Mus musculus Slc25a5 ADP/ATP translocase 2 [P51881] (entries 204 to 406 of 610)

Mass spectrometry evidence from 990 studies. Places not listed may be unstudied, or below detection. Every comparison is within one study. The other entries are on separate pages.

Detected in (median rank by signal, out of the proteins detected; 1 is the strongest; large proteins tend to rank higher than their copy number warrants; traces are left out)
* Paneth cells  #160 of 4600 (1 study)
* ventral mesencephalon  #88 of 1500 (1 study)
* caudate putamen  #88 of 1500 (1 study)
* trachea  #83 of 1300 (1 study)
* lineage-negative bone marrow cells  #150 of 4000 (1 study)
* neuroblastoma tumor  #220 of 8200 (2 studies, 34 to 400)
* right ventricle  #170 of 4800 (4 studies, 12 to 330)
* sublingual gland  #150 of 3900 (1 study)
* 8-cell embryo  #110 of 1900 (4 studies, 78 to 280)
* retinal progenitor cells  #170 of 4700 (1 study)
* inhibitory forebrain neurons  #150 of 3800 (1 study)
* cortical neurons (Mus musculus with West Nile virus)  #170 of 4800 (1 study)
* 2-cell embryo  #110 of 1800 (2 studies, 88 to 120)
* sciatic nerve  #200 of 6400 (5 studies, 120 to 950)
* medial forebrain bundle  #96 of 1500 (1 study)
* nucleus accumbens  #100 of 1700 (4 studies, 51 to 150)
* right atrium  #190 of 5500 (2 studies, 94 to 280)
* cardiomyocytes  #100 of 1600 (4 studies, 29 to 210)
* aortic root  #120 of 2400 (1 study)
* striatum  #180 of 4700 (11 studies, middle half 76 to 200)
* embryonic heart ventricle  #58 of 500 (1 study)
* Paneth cells (Mus musculus with Salmonella enterica)  #180 of 4600 (1 study)
* left atrium  #190 of 5300 (2 studies, 93 to 290)
* 4-cell embryo  #110 of 1700 (4 studies, 85 to 280)
* MEF cells  #190 of 5100 (1 study)
* intestinal dendritic cells  #64 of 580 (1 study)
* medial prefrontal cortex  #130 of 2400 (1 study)
* left ventricle  #180 of 4600 (7 studies, 13 to 290)
* EpH4 cells  #120 of 1800 (1 study)
* 3T3-L1 adipocytes  #150 of 3000 (1 study)
* heart  #160 of 3300 (39 studies, middle half 100 to 260)
* hippocampal slice culture  #120 of 1800 (1 study)
* metaphase II oocytes  #120 of 1600 (1 study)
* glomerular endothelial cells  #180 of 4000 (1 study)
* iKras PDAC cells  #200 of 5100 (1 study)
* immortalized bone marrow-derived macrophages  #190 of 4400 (5 studies, 54 to 540)
* synovial fluid cells  #160 of 3100 (1 study)
* hippocampal CA pyramidal cell layer  #180 of 3800 (1 study)
* testis  #210 of 5200 (9 studies, middle half 130 to 610)
* cortical cultures  #190 of 4200 (1 study)
* 1-cell embryo  #130 of 2000 (2 studies, 110 to 160)
* NIH-3T3 cells  #200 of 4600 (8 studies, middle half 120 to 380)
* feces (microbial community with Mus musculus)  #53 of 310 (3 studies, 43 to 230)
* bone marrow neutrophils  #180 of 3700 (4 studies, 96 to 290)
* Hepa 1-6 cells  #240 of 6100 (2 studies, 190 to 280)
* ventral tegmental area  #170 of 3200 (1 study)
* bone marrow myeloid cells  #53 of 300 (1 study)
* cortical cultures (Mus musculus with Human alphaherpesvirus 1)  #200 of 4100 (1 study)
* liver sinusoidal endothelial cells  #260 of 6500 (1 study)
* tail tendon  #160 of 2300 (1 study)
* MPC3 cells  #160 of 2500 (1 study)
* lung neutrophils  #200 of 4000 (2 studies, 180 to 230)
* CGR8 cells  #250 of 6000 (1 study)
* heart left ventricle  #160 of 2500 (8 studies, middle half 140 to 190)
* oocytes and preimplantation embryos  #170 of 2600 (1 study)
* gastruloids  #240 of 5000 (1 study)
* mixed forebrain culture  #190 of 3300 (1 study)
* B16-F10 cells  #290 of 7400 (1 study)
* dentate gyrus  #210 of 3800 (2 studies, 45 to 370)
* hematopoietic stem cells  #130 of 1500 (3 studies, 12 to 180)
* superior mesenteric artery  #170 of 2400 (1 study)
* midbrain  #240 of 5100 (1 study)
* heart infarct border zone  #190 of 2900 (1 study)
* pancreatic cancer cells  #300 of 7100 (1 study)
* forebrain  #240 of 4700 (2 studies, 100 to 380)
* ML-1 cells  #300 of 7000 (1 study)
* fibroblasts  #280 of 6400 (2 studies, 220 to 350)
* ileum  #140 of 1600 (3 studies, 14 to 250)
* muscle satellite cells  #190 of 2700 (1 study)
* prefrontal cortex  #280 of 5600 (4 studies, 90 to 660)
* motor cortex  #170 of 2100 (1 study)
* dentate gyrus granule cell layer  #240 of 3700 (1 study)
* sperm  #260 of 4200 (3 studies, 120 to 470)
* morula  #200 of 2400 (4 studies, 71 to 720)
* cornea  #130 of 1000 (2 studies, 81 to 170)
* cortical astrocytes  #260 of 3900 (2 studies, 120 to 390)
* oocytes  #190 of 2000 (9 studies, middle half 79 to 340)
* rod photoreceptors  #140 of 1100 (1 study)
* lung tumor  #300 of 5000 (2 studies, 28 to 570)
* frontal cortex  #280 of 4200 (3 studies, 170 to 290)
* somites  #380 of 7500 (1 study)
* hepatocellular carcinoma tumor  #150 of 1100 (1 study)
* cortical projection neurons  #170 of 1400 (1 study)
* periodontal ligament  #100 of 500 (1 study)
* alveolar type 2 cells  #280 of 3700 (1 study)
* prostate  #250 of 3100 (2 studies, 240 to 270)
* epididymal white adipose tissue  #320 of 4800 (5 studies, 93 to 490)
* anterior presomitic mesoderm  #400 of 7500 (1 study)
* full-grown oocytes  #260 of 3200 (2 studies, 200 to 330)
* gastrocnemius muscle  #260 of 3100 (6 studies, 27 to 680)
* pre-B cells  #260 of 3000 (2 studies, 91 to 430)
* thoracic aorta  #320 of 4400 (2 studies, 59 to 580)
* ileum (Mus musculus with Schistosoma mansoni)  #160 of 1100 (1 study)
* back skin  #290 of 3600 (1 study)
* podocytes  #360 of 5500 (2 studies, 220 to 510)
* neural progenitor cells  #240 of 2400 (3 studies, 140 to 1500)
* neocortex  #350 of 5100 (1 study)
* reprogrammed hepatocytes  #310 of 3800 (1 study)
* cortico-hippocampal neurons  #310 of 3800 (1 study)
* Hoxb8-FL cells  #260 of 2600 (1 study)
* feces  #120 of 560 (2 studies, 92 to 150)
* posterior presomitic mesoderm  #460 of 7400 (1 study)
* TtT/GF cells  #240 of 2000 (1 study)
* lacrimal gland  #210 of 1500 (1 study)
* cultured hippocampal neurons  #370 of 4400 (1 study)
* kidney abscess (Mus musculus with Staphylococcus aureus)  #260 of 2100 (1 study)
* pancreatic cancer organoids  #400 of 5100 (1 study)
* LSK hematopoietic stem and progenitor cells  #220 of 1500 (1 study)
* aorta  #300 of 2800 (6 studies, 160 to 420)
* lens  #320 of 3100 (2 studies, 290 to 360)
* NSC-34 cells  #480 of 6300 (1 study)
* tendon  #330 of 3000 (2 studies, 310 to 350)
* forepaw  #360 of 3500 (1 study)
* lung fibroblasts  #510 of 7100 (1 study)
* soleus muscle  #360 of 3500 (8 studies, middle half 270 to 470)
* gonadal white adipose tissue  #200 of 1000 (1 study)
* KPK cells  #380 of 3700 (1 study)
* saliva  #330 of 2700 (1 study)
* KP-1 cells  #390 of 3600 (1 study)
* lung tumor-derived cells  #270 of 1800 (1 study)
* cornea (Mus musculus with Homo sapiens)  #190 of 830 (1 study)
* carotid artery  #120 of 300 (1 study)
* tibialis anterior muscle  #300 of 2000 (3 studies, 230 to 560)
* skin fibroblasts  #500 of 5400 (1 study)
* spermatogonia  #530 of 5900 (2 studies, 520 to 540)
* extensor digitorum longus muscle  #420 of 3400 (2 studies, 340 to 490)
* tear fluid  #270 of 1300 (2 studies, 120 to 420)
* aortic arch  #310 of 1700 (3 studies, 110 to 590)
* femur  #470 of 3700 (2 studies, 210 to 720)
* skeletal muscle  #440 of 3200 (16 studies, middle half 44 to 730)
* blood plasma  #220 of 840 (3 studies, 80 to 640)
* cecal submucosal edema  #360 of 2100 (1 study)
* muscle  #480 of 3500 (3 studies, 66 to 540)
* lung endothelial cells  #240 of 900 (1 study)
* muscle-tendon junction  #480 of 3400 (1 study)
* small mesenteric artery  #270 of 1100 (1 study)
* renal proximal tubule cells  #400 of 2000 (1 study)
* heart endothelial cells  #260 of 820 (1 study)
* abscess interface (Mus musculus with Staphylococcus aureus)  #420 of 2200 (1 study)
* diaphragm  #730 of 6100 (1 study)
* reticulocytes  #430 of 2000 (1 study)
* pancreatic epithelial cells  #710 of 5400 (1 study)
* monocytic MDSCs  #440 of 1900 (1 study)
* skeletal muscle endothelial cells  #300 of 810 (1 study)
* flexor digitorum brevis muscle  #440 of 1700 (1 study)
* cardiac endothelial cells  #520 of 2100 (1 study)
* quadriceps muscle  #680 of 3100 (3 studies, 37 to 1400)
* MC3T3 cells  #300 of 480 (1 study)
* E0771 cells  #1100 of 6000 (1 study)
* embryo head  #1300 of 7400 (1 study)
* urine  #540 of 1200 (2 studies, 270 to 810)
* lung adenocarcinoma cells  #1200 of 5500 (1 study)
* nucleus pulposus  #1100 of 4300 (1 study)
* cecal contents (microbial community with Mus musculus)  #790 of 1800 (1 study)
* mini-oocytes  #1500 of 6000 (1 study)
* mammary tumor cells  #1000 of 2800 (2 studies, 250 to 1800)
* triceps brachii muscle  #930 of 2000 (1 study)
* dorsal root ganglion macrophages  #930 of 1900 (1 study)
* rectus femoris muscle  #1100 of 2700 (1 study)
* round spermatids  #2100 of 6100 (2 studies, 1400 to 2900)
* lens fiber cells  #1400 of 2300 (1 study)
* cerebrospinal fluid  #1400 of 2200 (1 study)
* spermatocytes  #2800 of 7000 (1 study)
* hippocampal graft (Homo sapiens with Mus musculus)  #3800 of 7600 (1 study)
* cecal microbiota (microbial community with Mus musculus)  #3600 of 5900 (1 study)

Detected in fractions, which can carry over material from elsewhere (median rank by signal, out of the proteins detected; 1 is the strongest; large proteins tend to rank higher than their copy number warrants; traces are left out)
* brown adipocytes, mitochondria  #2 of 3200 (1 study)
* GT1-7 cells, light organelle pellet  #4 of 3500 (1 study)
* C2C12 cells, nucleus  #8 of 5800 (1 study)
* striatum, synaptic mitochondria  #4 of 1000 (1 study)
* bone marrow, membranes  #12 of 8500 (1 study)
* intestine, integral membranes  #7 of 1900 (1 study)
* kidney, integral membranes  #7 of 1700 (1 study)
* spleen, integral membranes  #8 of 2200 (1 study)
* GT1-7 cells, mitochondria  #10 of 3400 (1 study)
* mesothelial cells, membranes  #14 of 6000 (1 study)
* striatum, synaptosomes  #23 of 7800 (1 study)
* brain and spinal cord, myelin  #19 of 4400 (1 study)
* embryonic stem cells, cell surface  #10 of 1000 (1 study)
* splenic dendritic cells, intracellular compartment  #12 of 1500 (1 study)
* hippocampus, P2 membrane fraction  #18 of 2900 (1 study)
* small intestinal epithelial cells, membranes  #27 of 6400 (1 study)
* induced regulatory T cells, cell surface  #18 of 2400 (1 study)
* primary hepatocytes, insoluble fraction  #19 of 2200 (1 study)
* hepatic stellate cells, membranes  #26 of 3900 (1 study)
* B16-F10 cells, protein aggregates  #16 of 1400 (1 study)
* embryonic stem cells, ribosome pellet  #12 of 730 (1 study)
* intestinal organoids, mitochondria  #23 of 2700 (1 study)
* lung, integral membranes  #21 of 2200 (1 study)
* retina photoreceptor segments, photoreceptor segments  #25 of 3000 (1 study)
* frontal cortex, synaptosomes  #27 of 3000 (1 study)
* liver, membranes  #30 of 3500 (1 study)
* brain, synaptic vesicles  #29 of 3100 (1 study)
* retina, membranes  #28 of 2600 (2 studies, 28 to 29)
* cerebral cortex, synaptic fraction  #23 of 1700 (1 study)
* spinal cord, insoluble fraction  #36 of 3800 (1 study)
* brain, membranes  #38 of 3900 (3 studies, 23 to 41)
* kidney, extracted fraction  #37 of 2300 (1 study)
* prefrontal cortex, synaptic membranes  #47 of 3100 (1 study)
* liver, mitochondria  #35 of 1600 (9 studies, middle half 32 to 110)
* striatum synaptosomes, synaptosomes  #44 of 2500 (1 study)
* lung, extracellular vesicles  #45 of 2600 (1 study)
* striatum, synaptic membranes  #46 of 2700 (2 studies, 34 to 58)
* urinary bladder, integral membranes  #40 of 1800 (1 study)